Homo sapiens HSPA1B (Heat shock 70 kDa protein 1B) (entries 1 to 158 of 316)

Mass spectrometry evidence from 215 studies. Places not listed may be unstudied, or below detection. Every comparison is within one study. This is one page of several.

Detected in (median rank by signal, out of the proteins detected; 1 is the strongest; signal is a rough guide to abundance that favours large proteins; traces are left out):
293T cells (Homo sapiens with Severe acute respiratory syndrome coronavirus 2)	no. 2 of 7600 (1 study)
293T cells	no. 2 of 7600 (1 study)
LNCaP-abl cells	no. 1 of 1900 (1 study)
mammary xenograft tumor (Homo sapiens with Mus musculus)	no. 13 of 8100 (1 study)
OECM-1 cells	no. 15 of 6700 (1 study)
HFFF-TERT fibroblasts (Homo sapiens with human cytomegalovirus)	no. 14 of 5800 (1 study)
cultured breast cell line	no. 16 of 6900 (1 study)
HaCaT cells (Homo sapiens with Human alphaherpesvirus 1)	no. 17 of 5800 (1 study)
Calu-3 cells (Homo sapiens with Severe acute respiratory syndrome coronavirus 2)	no. 22 of 7400 (2 studies, 12 to 32)
T-ALL cells	no. 23 of 7500 (1 study)
MEL202 R625G-DEG cells	no. 29 of 7900 (1 study)
Calu-3 cells	no. 29 of 7400 (1 study)
fibroblasts (Homo sapiens with human cytomegalovirus)	no. 28 of 6600 (1 study)
endometrium	no. 24 of 4000 (1 study)
stem cell-derived cardiomyocyte aggregates	no. 31 of 4000 (1 study)
HaCaT cells	no. 25 of 2100 (3 studies, 21 to 120)
HFFF-TERT fibroblasts (Homo sapiens with Human betaherpesvirus 5)	no. 50 of 7000 (2 studies, 40 to 60)
Capan-2 cells	no. 42 of 4900 (1 study)
hippocampal graft (Homo sapiens with Mus musculus)	no. 67 of 7600 (1 study)
adrenal gland	no. 46 of 3600 (1 study)
mature monocyte-derived dendritic cells	no. 48 of 3800 (1 study)
SiHa cells	no. 31 of 1400 (1 study)
ovary	no. 50 of 3600 (2 studies, 39 to 62)
SeAx cells	no. 50 of 3500 (1 study)
HPAF-II cells	no. 60 of 4900 (1 study)
temporal lobe	no. 53 of 3800 (1 study)
luminal progenitor cells	no. 66 of 5800 (1 study)
A549 cells (Homo sapiens with Human adenovirus C serotype 5)	no. 66 of 5600 (1 study)
mature monocyte-derived dendritic cells (Homo sapiens with human herpesvirus 2)	no. 55 of 3800 (1 study)
occipital cortex	no. 55 of 3800 (1 study)
mature monocyte-derived dendritic cells (Homo sapiens with human herpesvirus 1)	no. 56 of 3800 (1 study)
SF188 cells	no. 48 of 2800 (1 study)
MCF7 and T47D cells	no. 79 of 7400 (1 study)
pancreatic islets	no. 64 of 4700 (1 study)
monocyte-derived mature dendritic cells	no. 60 of 3900 (1 study)
monocyte-derived mature dendritic cells (Homo sapiens with Human alphaherpesvirus 2)	no. 60 of 3900 (1 study)
MDA-MB-468 cells	no. 90 of 8200 (2 studies, 44 to 140)
ocular surface	no. 40 of 1600 (1 study)
SK-BR-3 cells	no. 77 of 5600 (1 study)
JSQ-3 cells	no. 59 of 3300 (1 study)
monocyte-derived mature dendritic cells (Homo sapiens with Human alphaherpesvirus 1)	no. 66 of 3900 (1 study)
prefrontal cortex	no. 43 of 1600 (1 study)
tumor	no. 86 of 6200 (1 study)
pancreatic stellate cells	no. 72 of 4200 (1 study)
cartilage chondrocytes	no. 62 of 3100 (1 study)
MCF7-TR cells	no. 40 of 1300 (1 study)
parietal cortex	no. 71 of 3700 (1 study)
seminal vesicle	no. 51 of 1800 (1 study)
cancer cell lines	no. 97 of 6600 (1 study)
anus	no. 65 of 2600 (1 study)
medulla oblongata	no. 70 of 2900 (1 study)
ovarian carcinoma	no. 87 of 4400 (1 study)
Kasumi-1 cells	no. 85 of 4200 (1 study)
placenta	no. 59 of 2000 (2 studies, 51 to 67)
synovial membrane	no. 110 of 7000 (1 study)
SCC61 cells	no. 77 of 3300 (1 study)
C-33 A cells	no. 51 of 1400 (1 study)
1321N1 cells	no. 150 of 11000 (1 study)
BPH1 cells	no. 56 of 1600 (1 study)
SUM159PT cells	no. 120 of 6400 (2 studies, 70 to 160)
cortical plate	no. 73 of 2600 (1 study)
entorhinal cortex	no. 100 of 4800 (1 study)
DKFZ-BT66 cells	no. 110 of 5700 (1 study)
hippocampus	no. 97 of 4200 (3 studies, 72 to 99)
uterine fluid	no. 75 of 2400 (1 study)
Caco-2 cells (Homo sapiens with Severe acute respiratory syndrome coronavirus 2)	no. 120 of 5900 (2 studies, 110 to 140)
pericytes (Homo sapiens with Human immunodeficiency virus 1 with Severe acute respiratory syndrome coronavirus 2)	no. 130 of 6500 (1 study)
mitral valve	no. 70 of 1900 (2 studies, 60 to 81)
fibroblasts (Homo sapiens with Human betaherpesvirus 5)	no. 140 of 6900 (1 study)
CA1 region of hippocampus	no. 120 of 5300 (1 study)
pericytes (Homo sapiens with Severe acute respiratory syndrome coronavirus 2)	no. 130 of 6500 (1 study)
RPMI 8226 cells	no. 66 of 1600 (1 study)
ventricular zone	no. 85 of 2600 (1 study)
medulloblastoma	no. 140 of 7200 (1 study)
Ewing sarcoma xenograft tumors (Homo sapiens with Mus musculus)	no. 130 of 5600 (1 study)
LM2 cells	no. 150 of 7400 (1 study)
OKF6/TERT1 cells	no. 110 of 4100 (1 study)
Caco-2 cells	no. 150 of 6800 (3 studies, 100 to 280)
melanoma	no. 150 of 7300 (1 study)
D283 Med cells	no. 180 of 9600 (1 study)
HFFF-TERT fibroblasts	no. 150 of 6900 (2 studies, 120 to 180)
LS180 cells	no. 190 of 11000 (1 study)
cervical squamous cell carcinoma cells	no. 150 of 6300 (1 study)
white matter	no. 120 of 4100 (2 studies, 110 to 130)
placenta barrier model	no. 160 of 7000 (1 study)
low-grade serous ovarian carcinoma cell lines	no. 140 of 5500 (1 study)
perirhinal cortex	no. 140 of 4900 (1 study)
blood platelets	no. 110 of 3000 (2 studies, 94 to 120)
iPSC-derived astrocytes (Homo sapiens with JC polyomavirus)	no. 170 of 7600 (1 study)
HFFF-TERT fibroblasts (Homo sapiens with Vaccinia virus)	no. 170 of 6900 (2 studies, 130 to 200)
SQ20B cells	no. 110 of 3200 (1 study)
uterosacral ligament	no. 60 of 870 (1 study)
BeWo b30 cells	no. 130 of 4000 (1 study)
SK-MEL-28 cells	no. 170 of 7000 (2 studies, 140 to 200)
pancreatic duct-like organoids	no. 140 of 4200 (1 study)
hTERT-BJ-5ta fibroblasts	no. 100 of 2300 (1 study)
tumor interstitial fluid	no. 100 of 2200 (1 study)
N/TERT-1 keratinocytes	no. 180 of 6900 (1 study)
GSC456 glioblastoma stem cells	no. 180 of 7000 (1 study)
thyroid	no. 100 of 2200 (1 study)
heart	no. 78 of 1200 (2 studies, 65 to 92)
fibroblasts (Homo sapiens with Murine respirovirus)	no. 200 of 7300 (1 study)
pericytes	no. 190 of 6500 (1 study)
A673 cells	no. 190 of 6300 (1 study)
tonsil	no. 110 of 2200 (1 study)
placental villi (Homo sapiens with Zika virus)	no. 140 of 3200 (1 study)
colorectal cancer organoids	no. 150 of 3700 (2 studies, 39 to 260)
placental villi	no. 140 of 3200 (1 study)
spleen	no. 140 of 3200 (1 study)
lymph node perfusate	no. 99 of 1500 (1 study)
CHLA-266 cells	no. 140 of 2700 (1 study)
BT12 cells	no. 130 of 2400 (1 study)
appendix	no. 120 of 2000 (1 study)
coronary artery smooth muscle cells	no. 160 of 3600 (2 studies, 150 to 180)
olfactory neuroepithelial cells	no. 150 of 2900 (1 study)
ovarian clear cell carcinoma cells	no. 220 of 6100 (1 study)
HPNE cells	no. 200 of 4900 (1 study)
iPSC-derived neuronal cells	no. 260 of 7600 (1 study)
trophoblast stem cells	no. 200 of 4400 (1 study)
DKFZ-BT40 cells	no. 230 of 5600 (1 study)
pancreas	no. 200 of 4200 (2 studies, 170 to 230)
differentiated neurons	no. 180 of 3200 (1 study)
dermal microvascular endothelial cells	no. 260 of 6700 (2 studies, 60 to 460)
red blood cells	no. 70 of 480 (3 studies, 42 to 130)
gingival fibroblasts (Homo sapiens with Human alphaherpesvirus 1)	no. 230 of 5200 (1 study)
MDA-MB-231-LM2 cells	no. 240 of 5600 (1 study)
SNU-C5 cells (Homo sapiens with Escherichia coli)	no. 310 of 9100 (1 study)
hTERT RPE-1 cells	no. 280 of 7100 (1 study)
SNU-C5 cells	no. 300 of 8000 (1 study)
neuroepithelial stem cells	no. 210 of 3200 (1 study)
3D bone model	no. 220 of 3300 (1 study)
differentiated neural progenitor cells	no. 300 of 5900 (1 study)
HT-1080 cells	no. 360 of 8500 (2 studies, 360 to 370)
intestine	no. 200 of 2600 (1 study)
RPE-1 cells	no. 190 of 2200 (2 studies, 170 to 210)
iPSC-derived neural cells	no. 360 of 8300 (1 study)
left ventricle myocardium	no. 120 of 800 (1 study)
cancer-associated fibroblasts	no. 330 of 6400 (1 study)
mesangial cells	no. 360 of 6800 (1 study)
SGBS preadipocytes	no. 220 of 2600 (1 study)
seminal plasma	no. 120 of 780 (1 study)
K029A cells	no. 370 of 6600 (1 study)
A549-ACE2 cells	no. 370 of 6300 (1 study)
sperm	no. 220 of 2300 (3 studies, 110 to 240)
liver microtissues	no. 170 of 1300 (1 study)
A549-ACE2 cells (Homo sapiens with Severe acute respiratory syndrome coronavirus 2)	no. 380 of 6300 (1 study)
cortex-derived Silk-Ovarioids	no. 120 of 580 (1 study)
osteosarcoma cells	no. 420 of 7100 (1 study)
THP-1 macrophages (Homo sapiens with Vaccinia virus)	no. 420 of 7200 (1 study)
semen	no. 210 of 1800 (1 study)
astrocytes (Homo sapiens with Human immunodeficiency virus 1 with Severe acute respiratory syndrome coronavirus 2)	no. 380 of 5600 (1 study)
medulla-derived Silk-Ovarioids	no. 130 of 580 (1 study)
astrocytes	no. 400 of 5600 (1 study)
fibroblasts	no. 450 of 7000 (2 studies, 200 to 710)
astrocytes (Homo sapiens with Severe acute respiratory syndrome coronavirus 2)	no. 410 of 5600 (1 study)
exocrine pancreas parenchyma	no. 270 of 2500 (1 study)
pancreatic cancer cells	no. 350 of 4000 (1 study)
liver spheroids	no. 220 of 1500 (1 study)